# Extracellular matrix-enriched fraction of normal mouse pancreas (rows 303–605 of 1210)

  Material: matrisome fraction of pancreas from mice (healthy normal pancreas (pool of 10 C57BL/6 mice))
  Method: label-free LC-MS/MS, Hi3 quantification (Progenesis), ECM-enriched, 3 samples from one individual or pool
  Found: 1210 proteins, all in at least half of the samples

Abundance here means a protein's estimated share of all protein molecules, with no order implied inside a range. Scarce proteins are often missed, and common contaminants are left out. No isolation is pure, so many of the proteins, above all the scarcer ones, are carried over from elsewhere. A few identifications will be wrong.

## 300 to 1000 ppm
symbol,protein_id,annotated_in
Acat1,Q8QZT1,mitochondrion
Alcam,Q61490,cell membrane and cell projection
Amy1,P00687,secreted
Angptl2,Q9R045,secreted
Anxa11/Anxa3,P97384,cytoplasm and melanosome
Arf4,P61750,Golgi and membrane
Arf6/Trim23,P62331,cytoplasm and cytosol
Asna1,ASNA_MOUSE,
C4b,P01029,secreted and cell surface
Casp8,O89110,cytoplasm and nucleus
Cct2,P80314,cytoplasm
Cct3,P80318,cytoplasm
Cct4,P80315,cytoplasm and melanosome
Cct5,P80316,cytoplasm and cytoskeleton
Cct6a/Cct6b,P80317,cytoplasm
Cct8,P42932,cytoplasm and cytoskeleton
Cel,Q64285,secreted
Col15a1,O35206,secreted and extracellular space
Cs,Q9CZU6,mitochondrion
Csrp2,P97314,nucleus
Ctnna1,P26231,cytoplasm and cytoskeleton
Cuzd1,P70412,zymogen granule membrane
Ddx39a,Q8VDW0,nucleus and cytoplasm
Dhx15,O35286,nucleus and nucleolus
Dynll1,P63168,cytoplasm and cytoskeleton
Eef1b,O70251,
Eef1g,Q9D8N0,
Efemp1,Q8BPB5,secreted and extracellular space
Eif2s1,Q6ZWX6,cytoplasm and stress granule
Eif3f,Q9DCH4,cytoplasm
Eif3g,Q9Z1D1,cytoplasm and nucleus
Eif3l,Q8QZY1,cytoplasm
Epb41l2,O70318,cytoplasm and cytoskeleton
Fam213a,F213A_MOUSE,
Fbln2,P37889,secreted and extracellular space
Flnc,Q8VHX6,cytoplasm and membrane
Gnai3,Q9DC51,cytoplasm and cell membrane
Gstp1/Gstp2,P19157,cytoplasm and mitochondrion
Hk1,P17710,mitochondrion and cytoplasm
Hm13,HM13_MOUSE,
Hnrnpa1,P49312,nucleus and cytoplasm
Hp1bp3,Q3TEA8,nucleus and chromosome
Hsd17b4,P51660,peroxisome
Igfbp7,Q61581,secreted
Ighg2b,P01867,cell membrane and secreted
Itgb4,A2A863,cell membrane and cell junction
Itih1,Q61702,secreted
Itih4,A6X935,secreted
Kpnb1,P70168,cytoplasm and nucleus
Lama2,Q60675,secreted and extracellular space
Lama4,P97927,secreted and extracellular space
Lars1,Q8BMJ2,cytoplasm
Lgals9,O08573,cytoplasm and nucleus
Map2k1,P31938,cytoplasm and cytoskeleton
Mcm6,P97311,nucleus and chromosome
Mcu,Q3UMR5,mitochondrion
Mlec,Q6ZQI3,endoplasmic reticulum
Mtch2,Q791V5,mitochondrion
Mthfd1l,Q3V3R1,mitochondrion
Mybbp1a,Q7TPV4,nucleus and nucleolus
Myo1c,Q9WTI7,cytoplasm and nucleus
Ncf1,Q09014,cytoplasm and cytosol
Nnt,Q61941,mitochondrion
Nono,Q99K48,nucleus and nucleolus
Nop58,Q6DFW4,nucleus and nucleolus
Pdha1,P35486,mitochondrion
Pdhb,Q9D051,mitochondrion
Pfkp,Q9WUA3,cytoplasm
Phb,PHB_MOUSE,
Plg,P20918,secreted
Pls3,Q99K51,cytoplasm
Pnliprp1,Q5BKQ4,secreted
Ppp2r1a/Ppp2r1b,Q76MZ3,cytoplasm and nucleus
Prdx2,Q61171,cytoplasm
Prelp,Q9JK53,secreted and extracellular space
Prpf6,Q91YR7,nucleus and nucleoplasm
Prpf8,Q99PV0,nucleus
Psmd11,Q8BG32,
Psmd3,P14685,
Ptbp1/Ptbp2,P17225,nucleus
Rac2/Rac3,Q05144,cytoplasm and membrane
Ran,P62827,nucleus and cytoplasm
Ranbp2,Q9ERU9,nucleus and nuclear pore complex
Rap1b,Q99JI6,cell membrane and cytoplasm
Rbbp4,Q60972,nucleus and chromosome
Rpl21,O09167,cytoplasm and cytosol
Rpl36a,P83882,cytoplasm
Rpl5,P47962,cytoplasm and nucleus
Rplp2,P99027,
Rps26,P62855,cytoplasm and cytosol
Rps6ka3/Mastl,P18654,nucleus and cytoplasm
Rps7,P62082,cytoplasm and cytoskeleton
Rtcb,Q99LF4,nucleus and cytoplasm
S100a11,P50543,cytoplasm and nucleus
Sec11a,Q9R0P6,endoplasmic reticulum
Septin2,P42208,cytoplasm and cytoskeleton
Serpinf2,Q61247,secreted
Sfxn3,Q91V61,mitochondrion
Slc25a1,Q8JZU2,mitochondrion
Slc25a3,MPCP_MOUSE,
Slc3a2,P10852,apical cell membrane and cell membrane
Snrpe,P62305,cytoplasm and cytosol
Snu13,Q9D0T1,nucleus and nucleolus
Snx5/Snx6,Q9D8U8,endosome and early endosome
Stt3a,P46978,endoplasmic reticulum
Tecr,Q9CY27,endoplasmic reticulum
Tff2,Q03404,secreted
Timm44,O35857,mitochondrion
Tmed10,Q9D1D4,endoplasmic reticulum and Golgi
Trim28,Q62318,nucleus
Tufm,Q8BFR5,mitochondrion
Ugdh,O70475,
Uqcrc1,Q9CZ13,mitochondrion
Usp14,Q9JMA1,cytoplasm and cell membrane
Vwf,Q8CIZ8,secreted and extracellular space

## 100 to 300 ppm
gene,protein_id,annotated_in
Acaa2,Q8BWT1,mitochondrion
Acly,Q91V92,cytoplasm and cytosol
Agr2,O88312,secreted and endoplasmic reticulum
Agrn,A2ASQ1,synapse and cell membrane
Ahcyl1,Q80SW1,endoplasmic reticulum and cytoplasm
Ahsa1,Q8BK64,cytoplasm and cytosol
Ak3,Q9WTP7,mitochondrion
Akr1b1,P45376,cytoplasm
Aldh18a1,Q9Z110,mitochondrion
Aldh1l2,Q8K009,mitochondrion
Aldh3a2/Aldh3a1,P47740,membrane and microsome membrane
Anp32a/Anp32c,O35381,nucleus and cytoplasm
Anxa6,P14824,cytoplasm and melanosome
Ap2a2,P17427,cell membrane and membrane
Ap2b1,Q9DBG3,cell membrane and membrane
Apex1,P28352,nucleus and nucleolus
Apoa4,P06728,secreted
Arcn1,Q5XJY5,cytoplasm and Golgi
Arf5,P84084,Golgi and cytoplasm
Arg1,Q61176,cytoplasm and cytoplasmic granule
Arhgap1,Q5FWK3,cytoplasm
Arhgef6,Q8K4I3,cell projection and lamellipodium
Arl1,P61211,Golgi and membrane
Atp13a1,Q9EPE9,endoplasmic reticulum
Atp2a3,Q64518,endoplasmic reticulum and sarcoplasmic reticulum membrane
Basp1,Q91XV3,cell membrane and cell projection
Bub3,Q9WVA3,nucleus and chromosome
Bzw1,BZW1_MOUSE,
Camk2d/Camk2a,Q6PHZ2,cell membrane and sarcolemma
Canx,P35564,endoplasmic reticulum and mitochondrion
Cap1/Cap2,P40124,cell membrane
Capg,P24452,nucleus and cytoplasm
Cct7,P80313,cytoplasm
Cela1,Q91X79,secreted
Chil3,O35744,secreted and rough endoplasmic reticulum lumen
Ckmt1/Ckmt2,P30275,mitochondrion
Cmas,Q99KK2,nucleus
Copb2,O55029,cytoplasm and cytosol
Copg1/Copg2,Q9QZE5,cytoplasm and cytosol
Coro1a,O89053,cytoplasm and cytoskeleton
Cox4i1,P19783,mitochondrion
Cox6c,Q9CPQ1,mitochondrion
Cpa3,P15089,cytoplasmic vesicle and secretory vesicle
Cpb2,Q9JHH6,secreted
Cpne3/Cpne2,Q8BT60,nucleus and cytoplasm
Ctnnd1,P30999,cell junction and adherens junction
Ctps1,P70698,cytoplasm and cytosol
Cttn,Q60598,cytoplasm and cytoskeleton
Cyc1,Q9D0M3,mitochondrion
Dars1,Q922B2,cytoplasm
Dbn1,Q9QXS6,cytoplasm and cell projection
Ddx1,Q91VR5,nucleus and cytoplasm
Ddx19a,Q61655,cytoplasm and nucleus
Dpysl2,O08553,cytoplasm and cytosol
Echs1,Q8BH95,mitochondrion
Eea1,Q8BL66,cytoplasm and early endosome membrane
Ehd4,Q9EQP2,early endosome membrane and recycling endosome membrane
Eif2s2,Q99L45,cytoplasm and cytosol
Eif2s3x,Q9Z0N1,cytoplasm and cytosol
Eif3c,Q8R1B4,cytoplasm
Eif3e,P60229,cytoplasm and nucleus
Eif4g1,Q6NZJ6,cytoplasm and nucleus
Endod1,Q8C522,secreted
Entpd2,O55026,cell membrane
Eppk1,Q8R0W0,cytoplasm and cytoskeleton
Eprs1,Q8CGC7,cytoplasm and cytosol
Etfa,Q99LC5,mitochondrion
F13a1,Q8BH61,cytoplasm and secreted
FAM120A,Q6A0A9,cytoplasm and cell membrane
Fasn,P19096,cytoplasm and melanosome
Fbl/Fbll1,P35550,nucleus and nucleolus
Fermt3,Q8K1B8,cell projection and podosome
Fgr,P14234,cell membrane and cell projection
Fubp1,Q91WJ8,nucleus
G6pdx/G6pd2,Q00612,cytoplasm and cytosol
Gclm,O09172,
Gnai2/Gnai1/Gnao1/…,P08752,cytoplasm and cytoskeleton
Gnaq,P21279,cell membrane and Golgi
Gnb2,P62880,cytoplasm and perinuclear region
Golph3,Q9CRA5,Golgi and mitochondrion
Got2,P05202,mitochondrion and cell membrane
Gp2,Q9D733,zymogen granule membrane and secreted
Gstm1/Gstm2,P10649,cytoplasm
Gsto1/Gsto2,O09131,cytoplasm and cytosol
Gtpbp4,NOG1_MOUSE,
H1-1,P43275,nucleus and chromosome
Hadhb,Q99JY0,mitochondrion and endoplasmic reticulum
Hk3,Q3TRM8,
Hnrnpd/Hnrnpdl,Q60668,nucleus and cytoplasm
Hnrnph2,P70333,nucleus and nucleoplasm
Hnrnpl,Q8R081,nucleus and nucleoplasm
Hnrnpul2,Q00PI9,nucleus
Hsd17b11,Q9EQ06,endoplasmic reticulum and lipid droplet
Hsd17b12,O70503,endoplasmic reticulum
Hsd17b8,P50171,mitochondrion
Hspa4,Q61316,cytoplasm
Hspb1,P14602,cytoplasm and nucleus
Hsph1,Q61699,cytoplasm and nucleus
Idh2/Sec31b,P54071,mitochondrion
Idh3a,Q9D6R2,mitochondrion
Itgb1,P09055,cell membrane and cell projection
Itpr3/Itpr2,P70227,endoplasmic reticulum and cytoplasmic vesicle
Ldha/Ldhc,P06151,cytoplasm
Lgals4,Q8K419,
Lmnb1,P14733,nucleus
Ly6d,P35459,cell membrane
Macroh2a1/Macroh2a2,Q9QZQ8,nucleus and chromosome
Mcm7,Q61881,nucleus and chromosome
Mdh1,P14152,cytoplasm and cytosol
Msr1,P30204,membrane
Myh14,Q6URW6,
Myl12b/Myl9,Q3THE2,
Myo6,Q64331,Golgi and nucleus
Naca,Q60817,cytoplasm and nucleus
Ndufs1,Q91VD9,mitochondrion
Ndufs3,Q9DCT2,mitochondrion
Nedd4/Nedd4l,P46935,cytoplasm and nucleus
Ngp,O08692,secreted and cytoplasmic granule
Nop2,Q922K7,nucleus and nucleolus
Nsf,P46460,cytoplasm
Nup155,Q99P88,nucleus and nuclear pore complex
Nup93,Q8BJ71,nucleus and nuclear pore complex
Ola1,Q9CZ30,cytoplasm and nucleus
Pabpc1,P29341,cytoplasm and stress granule
Paics,Q9DCL9,
Pcna,P17918,nucleus
Pdia3,P27773,endoplasmic reticulum and melanosome
Pgd,Q9DCD0,cytoplasm
Plin2,P43883,membrane and lipid droplet
Por,P37040,endoplasmic reticulum
Prdx6,O08709,cytoplasm and lysosome
Prep,Q9QUR6,cytoplasm
Psmd13,Q9WVJ2,
Ptges3,Q9R0Q7,cytoplasm
Ptpn6,P29351,cytoplasm and nucleus
Pycr2/Pycr1,Q922Q4,cytoplasm and mitochondrion
Rab5c/Rab5a,P35278,cell membrane and early endosome membrane
Rab8a,P55258,cell membrane and Golgi
Rac1,P63001,cell membrane and melanosome
Rbm39,Q8VH51,nucleus
Rbmxl1/Rbmx,Q91VM5,nucleus
Ripk3,Q9QZL0,cytoplasm and cytosol
Rpl28,P41105,cytoplasm
Rpl35,Q6ZWV7,cytoplasm
Ruvbl1,P60122,nucleus and nucleoplasm
Sar1b/Sar1a,Q9CQC9,endoplasmic reticulum and Golgi
Sdha,Q8K2B3,mitochondrion
Sec22b,O08547,endoplasmic reticulum and Golgi
Sec23b,Q9D662,cytoplasmic vesicle and copii-coated vesicle membrane
Sec61b,Q9CQS8,endoplasmic reticulum
Septin9,Q80UG5,cytoplasm and cytoskeleton
Serpina1d,Q00897,secreted
Serpinb1a,Q9D154,secreted and cytoplasm
Set,Q9EQU5,cytoplasm and cytosol
Sf3b1,Q99NB9,nucleus
Sfxn1,Q99JR1,mitochondrion
Slc25a11,Q9CR62,mitochondrion
Snrpa1,P57784,nucleus
Snx1,Q9WV80,endosome membrane and Golgi
Sptbn1,Q62261,cytoplasm and cytoskeleton
Srm,Q64674,
Srp54,P14576,nucleus and cytoplasm
Srpra,Q9DBG7,endoplasmic reticulum
Srprb,P47758,endoplasmic reticulum
Stk24/Stk25,Q99KH8,cytoplasm and nucleus
Stom/Stoml3,P54116,cell membrane and cytoplasm
Sucla2,Q9Z2I9,mitochondrion
Suclg2,Q9Z2I8,mitochondrion
Sun2,Q8BJS4,nucleus and endosome membrane
Sypl1,O09117,cytoplasmic vesicle membrane and melanosome
Tars1,Q9D0R2,cytoplasm
Tcp1,P11983,cytoplasm and cytosol
Tm9sf3,Q9ET30,membrane
Tmed9,Q99KF1,endoplasmic reticulum and Golgi
Tmem214,Q8BM55,endoplasmic reticulum
Tmem33,Q9CR67,endoplasmic reticulum and melanosome
Tmem43,Q9DBS1,endoplasmic reticulum and nucleus
Tpt1,P63028,cytoplasm
Tubb2b,Q9CWF2,cytoplasm and cytoskeleton
Ube2v1/Ube2v2,Q9CZY3,nucleus
Uqcrc2,Q9DB77,mitochondrion
Uso1,Q9Z1Z0,cytoplasm and cytosol
Vapb,Q9QY76,endoplasmic reticulum
Vars1,Q9Z1Q9,
Vat1,Q62465,cytoplasm and mitochondrion
Vcl,Q64727,cell membrane and cell junction
Ywhab/Ywhah,Q9CQV8,cytoplasm and melanosome
Ywhag,P61982,cytoplasm and cytosol